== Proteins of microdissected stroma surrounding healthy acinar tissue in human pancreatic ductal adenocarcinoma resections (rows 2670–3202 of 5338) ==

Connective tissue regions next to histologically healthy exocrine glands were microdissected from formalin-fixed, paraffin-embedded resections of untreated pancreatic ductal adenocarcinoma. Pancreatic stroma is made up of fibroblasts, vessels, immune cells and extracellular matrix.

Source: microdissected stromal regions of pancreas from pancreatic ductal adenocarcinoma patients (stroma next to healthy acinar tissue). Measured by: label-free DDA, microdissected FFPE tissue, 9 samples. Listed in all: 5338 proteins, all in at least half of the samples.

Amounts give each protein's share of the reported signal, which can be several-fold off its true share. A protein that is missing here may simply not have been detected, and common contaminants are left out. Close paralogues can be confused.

gene	description	amount (ppm)
PPM1G	Protein phosphatase 1G	16
MAN2B1	Lysosomal alpha-mannosidase	16
STOML3	Stomatin-like protein 3	16
SUGT1	Protein SGT1 homolog	16
EMC2	ER membrane protein complex subunit 2	16
ASNS	Asparagine synthetase [glutamine-hydrolyzing]	16
FAM83H	Protein FAM83H	16
MCAM	Cell surface glycoprotein MUC18	16
CUL1	Cullin-1	16
ACSL4	Long-chain-fatty-acid--CoA ligase 4	16
CPSF7	Cleavage and polyadenylation specificity factor subunit 7	16
PRRC2C	Protein PRRC2C	16
MICAL1	[F-actin]-monooxygenase MICAL1	16
SSH3	Protein phosphatase Slingshot homolog 3	16
CUZD1	CUB and zona pellucida-like domain-containing protein 1	16
CPE	Carboxypeptidase E	16
TUBG1	Tubulin gamma-1 chain	16
AP3S1	AP-3 complex subunit sigma-1	16
RPS6KA1	Ribosomal protein S6 kinase alpha-1	16
NBAS	NBAS subunit of NRZ tethering complex	16
NUP58	Nucleoporin p58/p45	16
C4A	Complement C4-A	16
MYO1G	Unconventional myosin-Ig	16
SULT1A1	Sulfotransferase 1A1	16
TRABD	TraB domain-containing protein	16
PPP1R12C	Protein phosphatase 1 regulatory subunit 12C	16
ERLEC1	Endoplasmic reticulum lectin 1	16
PPFIBP1	Liprin-beta-1	16
STRN	Striatin	16
FUT3	3-galactosyl-N-acetylglucosaminide 4-alpha-L-fucosyltransferase FUT3	16
GNG12	Guanine nucleotide-binding protein G(I)/G(S)/G(O) subunit gamma-12	16
MAP1A	Microtubule-associated protein 1A	16
SMTN	Smoothelin	16
NDUFA8	NADH dehydrogenase [ubiquinone] 1 alpha subcomplex subunit 8	16
NUB1	NEDD8 ultimate buster 1	16
PRXL2B	Prostamide/prostaglandin F synthase	16
ACOT13	Acyl-coenzyme A thioesterase 13	16
KIF5C	Kinesin heavy chain isoform 5C	16
ALDH1L1	Cytosolic 10-formyltetrahydrofolate dehydrogenase	16
DNAJC7	DnaJ homolog subfamily C member 7	16
TMEM126A	Transmembrane protein 126A	16
EXOC8	Exocyst complex component 8	16
CPPED1	Serine/threonine-protein phosphatase CPPED1	16
RRAS2	Ras-related protein R-Ras2	16
ATP2B1	Plasma membrane calcium-transporting ATPase 1	16
ACADL	Long-chain specific acyl-CoA dehydrogenase, mitochondrial	16
WASHC5	WASH complex subunit 5	16
AGPS	Alkyldihydroxyacetonephosphate synthase, peroxisomal	16
MYG1	MYG1 exonuclease	16
HDDC3	Guanosine-3',5'-bis(diphosphate) 3'-pyrophosphohydrolase MESH1	16
PRCP	Lysosomal Pro-X carboxypeptidase	16
EIF2B4	Translation initiation factor eIF2B subunit delta	16
CSTF2	Cleavage stimulation factor subunit 2	16
PUS1	Pseudouridylate synthase 1 homolog	16
EPCAM	Epithelial cell adhesion molecule	16
VAV2	Guanine nucleotide exchange factor VAV2	16
MRPL45	Large ribosomal subunit protein mL45	16
PKP4	Plakophilin-4	16
PLA2G4A	Cytosolic phospholipase A2	16
TIGAR	Fructose-2,6-bisphosphatase TIGAR	16
ERBIN	Erbin	16
EHHADH	Peroxisomal bifunctional enzyme	16
RABL6	Rab-like protein 6	16
CYBB	NADPH oxidase 2	16
FADD	FAS-associated death domain protein	15
STAMBP	STAM-binding protein	15
CYP51A1	Lanosterol 14-alpha demethylase	15
EPN1	Epsin-1	15
INPP4B	Inositol polyphosphate 4-phosphatase type II	15
SERPINA5	Plasma serine protease inhibitor	15
RPRD1B	Regulation of nuclear pre-mRNA domain-containing protein 1B	15
SEC24A	Protein transport protein Sec24A	15
SAR1B	Small COPII coat GTPase SAR1B	15
SLC39A7	Zinc transporter SLC39A7	15
ATG16L1	Autophagy-related protein 16-1	15
SRPX2	Sushi repeat-containing protein SRPX2	15
FECH	Ferrochelatase, mitochondrial	15
CARHSP1	Calcium-regulated heat-stable protein 1	15
PDXP	Chronophin	15
LACTB2	Endoribonuclease LACTB2	15
IGKV4-1	Immunoglobulin kappa variable 4-1	15
CHMP6	Charged multivesicular body protein 6	15
ADH1C	Alcohol dehydrogenase 1C	15
IDH3B	Isocitrate dehydrogenase [NAD] subunit beta, mitochondrial	15
CCDC12	Coiled-coil domain-containing protein 12	15
RPL36AL	Ribosomal protein eL42-like	15
TUBGCP3	Gamma-tubulin complex component 3	15
VPS53	Vacuolar protein sorting-associated protein 53 homolog	15
BOLA2	BolA-like protein 2	15
SOAT1	Sterol O-acyltransferase 1	15
PRODH	Proline dehydrogenase 1, mitochondrial	15
UBE4A	Ubiquitin conjugation factor E4 A	15
ATP5MF	ATP synthase F(0) complex subunit f, mitochondrial	15
PRKACA	cAMP-dependent protein kinase catalytic subunit alpha	15
ABCB6	ATP-binding cassette sub-family B member 6	15
FCGR1A	High affinity immunoglobulin gamma Fc receptor I	15
RRM2B	Ribonucleoside-diphosphate reductase subunit M2 B	15
FKBP15	FK506-binding protein 15	15
MIPEP	Mitochondrial intermediate peptidase	15
ARSA	Arylsulfatase A	15
SCEL	Sciellin	15
TCOF1	Treacle protein	15
PLBD2	Putative phospholipase B-like 2	15
LHPP	Phospholysine phosphohistidine inorganic pyrophosphate phosphatase	15
PIK3AP1	Phosphoinositide 3-kinase adapter protein 1	15
STAM	Signal transducing adapter molecule 1	15
SULF1	Extracellular sulfatase Sulf-1	15
SEMG1	Semenogelin-1	15
NPTN	Neuroplastin	15
AGPAT3	1-acyl-sn-glycerol-3-phosphate acyltransferase gamma	15
HAAO	3-hydroxyanthranilate 3,4-dioxygenase	15
RTCA	RNA 3'-terminal phosphate cyclase	15
MGAT1	Alpha-1,3-mannosyl-glycoprotein 2-beta-N-acetylglucosaminyltransferase	15
PLCG2	1-phosphatidylinositol 4,5-bisphosphate phosphodiesterase gamma-2	15
PLEKHA5	Pleckstrin homology domain-containing family A member 5	15
CCDC50	Coiled-coil domain-containing protein 50	15
ARHGEF16	Rho guanine nucleotide exchange factor 16	15
CDC42EP1	Cdc42 effector protein 1	15
LPCAT3	Lysophospholipid acyltransferase 5	15
RFTN1	Raftlin	15
VPS26B	Vacuolar protein sorting-associated protein 26B	14
GRPEL1	GrpE protein homolog 1, mitochondrial	14
SGPL1	Sphingosine-1-phosphate lyase 1	14
LEMD3	Inner nuclear membrane protein Man1	14
PHF6	PHD finger protein 6	14
COMMD3	COMM domain-containing protein 3	14
MECR	Enoyl-[acyl-carrier-protein] reductase, mitochondrial	14
CNPY4	Protein canopy homolog 4	14
TMT1B	Thiol S-methyltransferase TMT1B	14
KLKB1	Plasma kallikrein	14
RAB32	Ras-related protein Rab-32	14
SCLY	Selenocysteine lyase	14
STING1	Stimulator of interferon genes protein	14
DECR2	Peroxisomal 2,4-dienoyl-CoA reductase [(3E)-enoyl-CoA-producing]	14
OAS2	2'-5'-oligoadenylate synthase 2	14
LSM8	U6 snRNA-associated Sm-like protein LSm8	14
EMC8	ER membrane protein complex subunit 8	14
ITGA7	Integrin alpha-7	14
CES2	Cocaine esterase	14
TOR1A	Torsin-1A	14
SKIC8	Superkiller complex protein 8	14
GSDMB	Gasdermin-B	14
WASHC4	WASH complex subunit 4	14
ABHD10	Palmitoyl-protein thioesterase ABHD10, mitochondrial	14
WDR13	WD repeat-containing protein 13	14
AGO1	Protein argonaute-1	14
TIMM9	Mitochondrial import inner membrane translocase subunit Tim9	14
USP15	Ubiquitin carboxyl-terminal hydrolase 15	14
CYP20A1	Cytochrome P450 20A1	14
IGHV3-43D	Immunoglobulin heavy variable 3-43D	14
MAPRE2	Microtubule-associated protein RP/EB family member 2	14
UBE2Z	Ubiquitin-conjugating enzyme E2 Z	14
ABHD11	sn-1-specific diacylglycerol lipase ABHD11	14
NDUFV3	NADH dehydrogenase [ubiquinone] flavoprotein 3, mitochondrial	14
RHOT1	Mitochondrial Rho GTPase 1	14
PARP12	Protein mono-ADP-ribosyltransferase PARP12	14
NRCAM	Neuronal cell adhesion molecule	14
SPNS1	Protein spinster homolog 1	14
PABPN1	Polyadenylate-binding protein 2	14
PYGM	Glycogen phosphorylase, muscle form	14
CSTF3	Cleavage stimulation factor subunit 3	14
PON2	Serum paraoxonase/arylesterase 2	14
CDCP1	CUB domain-containing protein 1	14
CYP27A1	Sterol 26-hydroxylase, mitochondrial	14
GALNT7	N-acetylgalactosaminyltransferase 7	14
ACOX1	Peroxisomal acyl-coenzyme A oxidase 1	14
STAU1	Double-stranded RNA-binding protein Staufen homolog 1	14
GIT2	ARF GTPase-activating protein GIT2	14
EPHX2	Bifunctional epoxide hydrolase 2	14
GBP2	Guanylate-binding protein 2	14
MVD	Diphosphomevalonate decarboxylase	14
PMPCA	Mitochondrial-processing peptidase subunit alpha	14
SNRPE	Small nuclear ribonucleoprotein E	14
TRIM47	E3 ubiquitin-protein ligase TRIM47	14
IFITM3	Interferon-induced transmembrane protein 3	13
NEK7	Serine/threonine-protein kinase Nek7	13
ZC3H11A	Zinc finger CCCH domain-containing protein 11A	13
IFI30	Gamma-interferon-inducible lysosomal thiol reductase	13
ATP5PF	ATP synthase peripheral stalk subunit F6, mitochondrial	13
EXOC7	Exocyst complex component 7	13
SLC27A1	Long-chain fatty acid transport protein 1	13
IL1RN	Interleukin-1 receptor antagonist protein	13
MROH1	Maestro heat-like repeat-containing protein family member 1	13
FCN3	Ficolin-3	13
ARHGAP4	Rho GTPase-activating protein 4	13
NDUFA2	NADH dehydrogenase [ubiquinone] 1 alpha subcomplex subunit 2	13
RPF2	Ribosome production factor 2 homolog	13
SIPA1L1	Signal-induced proliferation-associated 1-like protein 1	13
PSMD9	26S proteasome non-ATPase regulatory subunit 9	13
XPO4	Exportin-4	13
NEMF	Ribosome quality control complex subunit NEMF	13
NT5DC1	5'-nucleotidase domain-containing protein 1	13
MRPL50	Large ribosomal subunit protein mL50	13
MSLN	Mesothelin	13
EPS8L2	Epidermal growth factor receptor kinase substrate 8-like protein 2	13
WASHC2C	WASH complex subunit 2C	13
SUCLG1	Succinate--CoA ligase [ADP/GDP-forming] subunit alpha, mitochondrial	13
MGST1	Microsomal glutathione S-transferase 1	13
NAT10	RNA cytidine acetyltransferase	13
BCS1L	Mitochondrial chaperone BCS1	13
ABR	Active breakpoint cluster region-related protein	13
MRPL47	Large ribosomal subunit protein uL29m	13
KRT20	Keratin, type I cytoskeletal 20	13
F11R	Junctional adhesion molecule A	13
FBLL1	RNA 2'-O-methyltransferase FBLL1	13
GOLGA2	Golgin subfamily A member 2	13
LEFTY1	Left-right determination factor 1	13
GDAP1	Ganglioside-induced differentiation-associated protein 1	13
TP53BP1	TP53-binding protein 1	13
LYPLAL1	Lysophospholipase-like protein 1	13
RAB18	Ras-related protein Rab-18	13
TMTC3	Protein O-mannosyl-transferase TMTC3	13
GALNT3	Polypeptide N-acetylgalactosaminyltransferase 3	13
CKAP5	Cytoskeleton-associated protein 5	13
PPIL3	Peptidyl-prolyl cis-trans isomerase-like 3	13
FIS1	Mitochondrial fission 1 protein	13
AGR3	Anterior gradient protein 3	13
ELOC	Elongin-C	13
AACS	Acetoacetyl-CoA synthetase	13
SERPINE2	Glia-derived nexin	13
EIF1	Eukaryotic translation initiation factor 1	13
WDR37	WD repeat-containing protein 37	13
SIPA1L3	Signal-induced proliferation-associated 1-like protein 3	13
DOCK1	Dedicator of cytokinesis protein 1	13
VPS33B	Vacuolar protein sorting-associated protein 33B	13
FABP3	Fatty acid-binding protein, heart	13
PIGT	GPI-anchor transamidase component PIGT	13
GIT1	ARF GTPase-activating protein GIT1	13
MPI	Mannose-6-phosphate isomerase	13
HAPLN3	Hyaluronan and proteoglycan link protein 3	13
IGF2BP2	Insulin-like growth factor 2 mRNA-binding protein 2	13
CYB5R2	NADH-cytochrome b5 reductase 2	13
FAM98B	Protein FAM98B	13
SMS	Spermine synthase	13
CHCHD6	MICOS complex subunit MIC25	13
CHMP1A	Charged multivesicular body protein 1a	13
UBAP2L	Ubiquitin-associated protein 2-like	13
LDHD	Probable D-lactate dehydrogenase, mitochondrial	13
PLSCR1	Phospholipid scramblase 1	13
AAMDC	Mth938 domain-containing protein	13
MBNL1	Muscleblind-like protein 1	13
RHEB	GTP-binding protein Rheb	13
OCIAD2	OCIA domain-containing protein 2	13
LAMTOR3	Ragulator complex protein LAMTOR3	13
MRPL19	Large ribosomal subunit protein bL19m	13
ALPL	Alkaline phosphatase, tissue-nonspecific isozyme	13
NFIC	Nuclear factor 1 C-type	13
HLA-G	HLA class I histocompatibility antigen, alpha chain G	13
LY75	Lymphocyte antigen 75	13
TRADD	Tumor necrosis factor receptor type 1-associated DEATH domain protein	13
SDF4	45 kDa calcium-binding protein	13
NDUFA4	Cytochrome c oxidase subunit NDUFA4	13
HDHD5	Haloacid dehalogenase-like hydrolase domain-containing 5	13
GFM1	Elongation factor G, mitochondrial	13
MKI67	Proliferation marker protein Ki-67	13
SELENOS	Selenoprotein S	13
BTF3L4	Transcription factor BTF3 homolog 4	13
ECHDC2	Enoyl-CoA hydratase domain-containing protein 2, mitochondrial	13
HOGA1	4-hydroxy-2-oxoglutarate aldolase, mitochondrial	13
RRAGC	Ras-related GTP-binding protein C	13
NDUFB4	NADH dehydrogenase [ubiquinone] 1 beta subcomplex subunit 4	13
PDCD5	Programmed cell death protein 5	12
BIN1	Myc box-dependent-interacting protein 1	12
RAB34	Ras-related protein Rab-34	12
MCM7	DNA replication licensing factor MCM7	12
MOV10	Helicase MOV-10	12
CPN2	Carboxypeptidase N subunit 2	12
FNTA	Protein farnesyltransferase/geranylgeranyltransferase type-1 subunit alpha	12
TXNRD2	Thioredoxin reductase 2, mitochondrial	12
BCKDHB	2-oxoisovalerate dehydrogenase subunit beta, mitochondrial	12
ACOT11	Acyl-coenzyme A thioesterase 11	12
AAAS	Aladin	12
SRRM1	Serine/arginine repetitive matrix protein 1	12
SEPHS1	Selenide, water dikinase 1	12
CRNKL1	Crooked neck-like protein 1	12
RBM47	RNA-binding protein 47	12
RBM15	RNA-binding protein 15	12
SYNJ2BP	Synaptojanin-2-binding protein	12
ZFYVE19	Abscission/NoCut checkpoint regulator	12
DGLUCY	D-glutamate cyclase, mitochondrial	12
ARPIN	Arpin	12
PSMD10	26S proteasome non-ATPase regulatory subunit 10	12
ARL8A	ADP-ribosylation factor-like protein 8A	12
FRAS1	Extracellular matrix organizing protein FRAS1	12
KDSR	3-ketodihydrosphingosine reductase	12
TBRG4	FAST kinase domain-containing protein 4	12
ATP2B2	Plasma membrane calcium-transporting ATPase 2	12
SLC35B2	Adenosine 3'-phospho 5'-phosphosulfate transporter 1	12
PARP14	Protein mono-ADP-ribosyltransferase PARP14	12
PTGES2	Prostaglandin E synthase 2	12
SNAP23	Synaptosomal-associated protein 23	12
APIP	Methylthioribulose-1-phosphate dehydratase	12
EIF2B2	Translation initiation factor eIF2B subunit beta	12
POLDIP2	Polymerase delta-interacting protein 2	12
VPS25	Vacuolar protein-sorting-associated protein 25	12
GTF2F1	General transcription factor IIF subunit 1	12
DDX27	Probable ATP-dependent RNA helicase DDX27	12
DRG1	Developmentally-regulated GTP-binding protein 1	12
KIF3B	Kinesin-like protein KIF3B	12
SCAF1	Splicing factor, arginine/serine-rich 19	12
CLMN	Calmin	12
TAB1	TGF-beta-activated kinase 1 and MAP3K7-binding protein 1	12
NRBP1	Nuclear receptor-binding protein	12
ARFGAP1	ADP-ribosylation factor GTPase-activating protein 1	12
VTI1B	Vesicle transport through interaction with t-SNAREs homolog 1B	12
LUC7L3	Luc7-like protein 3	12
TRIP12	E3 ubiquitin-protein ligase TRIP12	12
QPRT	Nicotinate-nucleotide pyrophosphorylase [carboxylating]	12
STRBP	Spermatid perinuclear RNA-binding protein	12
TCEAL3	Transcription elongation factor A protein-like 3	12
MRPS23	Small ribosomal subunit protein mS23	12
MYL1	Myosin light chain 1/3, skeletal muscle isoform	12
AKT2	RAC-beta serine/threonine-protein kinase	12
ATP9A	Probable phospholipid-transporting ATPase IIA	12
TIMM44	Mitochondrial import inner membrane translocase subunit TIM44	12
AGA	N(4)-(beta-N-acetylglucosaminyl)-L-asparaginase	12
RUSF1	RUS family member 1	12
MRPL58	Large ribosomal subunit protein mL62	12
HMGCL	Hydroxymethylglutaryl-CoA lyase, mitochondrial	12
NDUFS8	NADH dehydrogenase [ubiquinone] iron-sulfur protein 8, mitochondrial	12
COPG2	Coatomer subunit gamma-2	12
CTPS2	CTP synthase 2	12
NBEAL1	Neurobeachin-like protein 1	12
ATP6V1D	V-type proton ATPase subunit D	12
CYP2S1	Cytochrome P450 2S1	12
FCGRT	IgG receptor FcRn large subunit p51	12
WASH2P	WAS protein family homolog 2	12
TMC4	Voltage-gated chloride channel TMC4	12
LMF2	Lipase maturation factor 2	12
MGST2	Microsomal glutathione S-transferase 2	12
NT5C	5'(3')-deoxyribonucleotidase, cytosolic type	12
QPCTL	Glutaminyl-peptide cyclotransferase-like protein	12
NLRX1	NLR family member X1	12
ZC3H15	Zinc finger CCCH domain-containing protein 15	12
LOXL2	Lysyl oxidase homolog 2	12
NEGR1	Neuronal growth regulator 1	12
ITPR1	Inositol 1,4,5-trisphosphate-gated calcium channel ITPR1	12
SMARCA2	SWI/SNF-related matrix-associated actin-dependent regulator of chromatin subfamily A member 2	12
EPS8L3	Epidermal growth factor receptor kinase substrate 8-like protein 3	12
APOC3	Apolipoprotein C-III	12
DDX18	ATP-dependent RNA helicase DDX18	12
CMTM3	CKLF-like MARVEL transmembrane domain-containing protein 3	12
MYO7B	Unconventional myosin-VIIb	12
PLAA	Phospholipase A-2-activating protein	11
MAP2K4	Dual specificity mitogen-activated protein kinase kinase 4	11
CBFB	Core-binding factor subunit beta	11
DNAJC1	DnaJ homolog subfamily C member 1	11
LZIC	Protein LZIC	11
CAB39L	Calcium-binding protein 39-like	11
ACSS2	Acetyl-coenzyme A synthetase, cytoplasmic	11
TUBB4A	Tubulin beta-4A chain	11
MAP1LC3B	Microtubule-associated protein 1 light chain 3 beta	11
MAN1A2	Mannosyl-oligosaccharide 1,2-alpha-mannosidase IB	11
INA	Alpha-internexin	11
IFI35	Interferon-induced 35 kDa protein	11
CACNA2D1	Voltage-dependent calcium channel subunit alpha-2/delta-1	11
MMP11	Stromelysin-3	11
CDC23	Cell division cycle protein 23 homolog	11
NDUFB3	NADH dehydrogenase [ubiquinone] 1 beta subcomplex subunit 3	11
PKN1	Serine/threonine-protein kinase N1	11
PHYHD1	Phytanoyl-CoA dioxygenase domain-containing protein 1	11
NAA10	N-alpha-acetyltransferase 10	11
IMPDH1	Inosine-5'-monophosphate dehydrogenase 1	11
PFDN6	Prefoldin subunit 6	11
GCC2	GRIP and coiled-coil domain-containing protein 2	11
POLR2H	DNA-directed RNA polymerases I, II, and III subunit RPABC3	11
CFD	Complement factor D	11
FNBP1	Formin-binding protein 1	11
PPP1R18	Phostensin	11
UBE2D1	Ubiquitin-conjugating enzyme E2 D1	11
MX2	Interferon-induced GTP-binding protein Mx2	11
SLC39A11	Zinc transporter ZIP11	11
LCMT1	Leucine carboxyl methyltransferase 1	11
TBC1D17	TBC1 domain family member 17	11
P0DOX3	Immunoglobulin delta heavy chain	11
PDPR	Pyruvate dehydrogenase phosphatase regulatory subunit, mitochondrial	11
GUK1	Guanylate kinase	11
FUNDC2	FUN14 domain-containing protein 2	11
CEP170B	Centrosomal protein of 170 kDa protein B	11
ZPR1	Zinc finger protein ZPR1	11
IGFALS	Insulin-like growth factor-binding protein complex acid labile subunit	11
SUMO1	Small ubiquitin-related modifier 1	11
ENAH	Protein enabled homolog	11
EDF1	Endothelial differentiation-related factor 1	11
PTPN12	Tyrosine-protein phosphatase non-receptor type 12	11
NECAP2	Adaptin ear-binding coat-associated protein 2	11
MARK3	MAP/microtubule affinity-regulating kinase 3	11
CKMT1A	Creatine kinase U-type, mitochondrial	11
WDR91	WD repeat-containing protein 91	11
EML1	Echinoderm microtubule-associated protein-like 1	11
NPR2	Atrial natriuretic peptide receptor 2	11
NIF3L1	NIF3-like protein 1	11
ALDH3A1	Aldehyde dehydrogenase, dimeric NADP-preferring	11
IRF9	Interferon regulatory factor 9	11
IK	Protein Red	11
ITGAX	Integrin alpha-X	11
HTATIP2	Protein HTATIP2	11
CANT1	Soluble calcium-activated nucleotidase 1	11
NCF4	Neutrophil cytosol factor 4	11
WARS2	Tryptophan--tRNA ligase, mitochondrial	11
SH3KBP1	SH3 domain-containing kinase-binding protein 1	11
FBXO22	F-box only protein 22	11
PLOD2	Procollagen-lysine,2-oxoglutarate 5-dioxygenase 2	11
DEPTOR	DEP domain-containing mTOR-interacting protein	11
PPP4C	Serine/threonine-protein phosphatase 4 catalytic subunit	11
WBP11	WW domain-binding protein 11	11
NUMBL	Numb-like protein	11
SNX4	Sorting nexin-4	11
PTPMT1	Phosphatidylglycerophosphatase and protein-tyrosine phosphatase 1	11
SERPINA6	Corticosteroid-binding globulin	11
PPP2R5E	Serine/threonine-protein phosphatase 2A 56 kDa regulatory subunit epsilon isoform	11
CDK3	Cyclin-dependent kinase 3	11
S100A12	Protein S100-A12	11
NTPCR	Cancer-related nucleoside-triphosphatase	11
ODR4	Protein odr-4 homolog	11
IGHV5-10-1	Immunoglobulin heavy variable 5-10-1	11
CRELD2	Protein disulfide isomerase CRELD2	11
ELP3	Elongator complex protein 3	11
AP1G2	AP-1 complex subunit gamma-like 2	11
CDK5	Cyclin-dependent kinase 5	11
PALM3	Paralemmin-3	11
DNAJA1	DnaJ homolog subfamily A member 1	11
CHCHD2	Coiled-coil-helix-coiled-coil-helix domain-containing protein 2	11
TESC	Calcineurin B homologous protein 3	11
AARSD1	Alanyl-tRNA editing protein Aarsd1	11
FAM114A1	Protein NOXP20	11
MRPL11	Large ribosomal subunit protein uL11m	11
SNX17	Sorting nexin-17	11
GALNT1	Polypeptide N-acetylgalactosaminyltransferase 1	11
AGTRAP	Type-1 angiotensin II receptor-associated protein	11
FN3K	Fructosamine-3-kinase	11
LSAMP	Limbic system-associated membrane protein	10
TMED1	Transmembrane emp24 domain-containing protein 1	10
SHC1	SHC-transforming protein 1	10
MRPS22	Small ribosomal subunit protein mS22	10
COMMD9	COMM domain-containing protein 9	10
SFRP2	Secreted frizzled-related protein 2	10
VPS33A	Vacuolar protein sorting-associated protein 33A	10
TXNDC12	Thioredoxin domain-containing protein 12	10
MFSD10	Major facilitator superfamily domain-containing protein 10	10
ANTXR1	Anthrax toxin receptor 1	10
SCRN2	Secernin-2	10
CD151	CD151 antigen	10
ARHGEF7	Rho guanine nucleotide exchange factor 7	10
PDS5A	Sister chromatid cohesion protein PDS5 homolog A	10
NF1	Neurofibromin	10
WDR77	Methylosome protein WDR77	10
COPS8	COP9 signalosome complex subunit 8	10
NUFIP2	FMR1-interacting protein NUFIP2	10
FAF2	FAS-associated factor 2	10
ACAT2	Acetyl-CoA acetyltransferase, cytosolic	10
AKR1C2	Aldo-keto reductase family 1 member C2	10
PKN2	Serine/threonine-protein kinase N2	10
SLTM	SAFB-like transcription modulator	10
TBK1	Serine/threonine-protein kinase TBK1	10
C1orf198	Uncharacterized protein C1orf198	10
ENOPH1	Enolase-phosphatase E1	10
MAPKAPK2	MAP kinase-activated protein kinase 2	10
ISOC2	Isochorismatase domain-containing protein 2	10
UGT1A10	UDP-glucuronosyltransferase 1A10	10
NCK2	Cytoplasmic protein NCK2	10
ITSN1	Intersectin-1	10
SLIRP	SRA stem-loop-interacting RNA-binding protein, mitochondrial	10
SGTA	Small glutamine-rich tetratricopeptide repeat-containing protein alpha	10
U2SURP	U2 snRNP-associated SURP motif-containing protein	10
TLCD3A	TLC domain-containing protein 3A	10
PPAN	Suppressor of SWI4 1 homolog	10
BUD31	Protein BUD31 homolog	10
DUT	Deoxyuridine 5'-triphosphate nucleotidohydrolase, mitochondrial	10
NDUFB9	NADH dehydrogenase [ubiquinone] 1 beta subcomplex subunit 9	10
CCDC9	Coiled-coil domain-containing protein 9	10
AARS2	Alanine--tRNA ligase, mitochondrial	10
SLPI	Antileukoproteinase	10
KIFBP	KIF-binding protein	10
NUCKS1	Nuclear ubiquitous casein and cyclin-dependent kinase substrate 1	10
BECN1	Beclin-1	10
CNNM3	Metal transporter CNNM3	10
THOC6	THO complex subunit 6	10
YARS2	Tyrosine--tRNA ligase, mitochondrial	10
DSC2	Desmocollin-2	10
MAD1L1	Mitotic spindle assembly checkpoint protein MAD1	10
SPATS2L	SPATS2-like protein	10
THUMPD1	THUMP domain-containing protein 1	10
RRP9	U3 small nucleolar RNA-interacting protein 2	10
CPSF1	Cleavage and polyadenylation specificity factor subunit 1	10
VPS4A	Vacuolar protein sorting-associated protein 4A	10
SLC39A14	Metal cation symporter ZIP14	10
XAB2	Pre-mRNA-splicing factor SYF1	10
LCLAT1	Lysocardiolipin acyltransferase 1	10
MTMR11	Myotubularin-related protein 11	10
GPC1	Glypican-1	10
RNPS1	RNA-binding protein with serine-rich domain 1	9.9
TATDN1	Deoxyribonuclease TATDN1	9.9
BPGM	Bisphosphoglycerate mutase	9.9
SLMAP	Sarcolemmal membrane-associated protein	9.9
BID	BH3-interacting domain death agonist	9.9
MYBBP1A	Myb-binding protein 1A	9.9
COMMD5	COMM domain-containing protein 5	9.9
DHTKD1	2-oxoadipate dehydrogenase complex component E1	9.9
NPLOC4	Nuclear protein localization protein 4 homolog	9.9
RAPH1	Ras-associated and pleckstrin homology domains-containing protein 1	9.9
MATN2	Matrilin-2	9.8
CEBPZ	CCAAT/enhancer-binding protein zeta	9.8
STARD10	START domain-containing protein 10	9.8
KIF21B	Kinesin-like protein KIF21B	9.8
BET1	BET1 homolog	9.8
INPP5D	Phosphatidylinositol 3,4,5-trisphosphate 5-phosphatase 1	9.8
MGAT2	Alpha-1,6-mannosyl-glycoprotein 2-beta-N-acetylglucosaminyltransferase	9.8
GUCY1B1	Guanylate cyclase soluble subunit beta-1	9.8
ERH	Enhancer of rudimentary homolog	9.8
FAM50A	Protein FAM50A	9.7
UROD	Uroporphyrinogen decarboxylase	9.7
KGD4	Alpha-ketoglutarate dehydrogenase component 4	9.7
NDUFA7	NADH dehydrogenase [ubiquinone] 1 alpha subcomplex subunit 7	9.7
COG6	Conserved oligomeric Golgi complex subunit 6	9.7
CEMIP2	Cell surface hyaluronidase CEMIP2	9.7
BRI3BP	BRI3-binding protein	9.7
TFIP11	Tuftelin-interacting protein 11	9.7
UBQLN2	Ubiquilin-2	9.7
CNPY3	Protein canopy homolog 3	9.6
SYTL2	Synaptotagmin-like protein 2	9.6
DCTD	Deoxycytidylate deaminase	9.6
TMSB4X	Thymosin beta-4	9.6
SLC2A1	Solute carrier family 2, facilitated glucose transporter member 1	9.6
CUL4A	Cullin-4A	9.6
VAV1	Proto-oncogene vav	9.6
RCN2	Reticulocalbin-2	9.6
STK39	STE20/SPS1-related proline-alanine-rich protein kinase	9.6
PAIP1	Polyadenylate-binding protein-interacting protein 1	9.6
STRN3	Striatin-3	9.6
ALDH1A2	Retinal dehydrogenase 2	9.6
UAP1L1	UDP-N-acetylhexosamine pyrophosphorylase-like protein 1	9.6
PRP4K	Serine/threonine-protein kinase PRP4 homolog	9.5